# ATP-citrate synthase beta chain protein 1 (ACLB-1) in Oryza sativa [Q93VT8]

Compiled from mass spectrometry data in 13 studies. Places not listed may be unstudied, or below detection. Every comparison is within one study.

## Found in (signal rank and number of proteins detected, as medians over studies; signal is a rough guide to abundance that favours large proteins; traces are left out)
shoot: rank 100 of 4300 (1 study)
shoot (Oryza sativa with Rhizoctonia solani): rank 110 of 4300 (1 study)
seedling: rank 180 of 4200 (1 study)
leaf (Oryza sativa with Magnaporthe oryzae): rank 160 of 2300 (1 study)
leaf: rank 420 of 6200 (7 studies, 120 to 2100)
seed: rank 630 of 6000 (1 study)
anther: rank 660 of 1700 (1 study)
cultured cells: rank 890 of 1900 (1 study)

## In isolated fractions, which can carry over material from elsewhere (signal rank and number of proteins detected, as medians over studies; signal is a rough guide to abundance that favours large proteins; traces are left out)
leaf, plasma membrane: rank 180 of 2000 (1 study)
mature grain, starch granules: rank 180 of 1200 (1 study)
shoot, extracellular vesicles: rank 360 of 3900 (1 study)
etiolated seedling, plasma membrane: rank 250 of 1500 (1 study)
shoot, extracellular vesicles (Oryza sativa with Rhizoctonia solani): rank 400 of 3300 (1 study)
leaf sheath, plasma membrane: rank 390 of 1900 (1 study)

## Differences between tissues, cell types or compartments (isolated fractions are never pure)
Oryza sativa | seed vs leaf | 3.2× lower (n=3)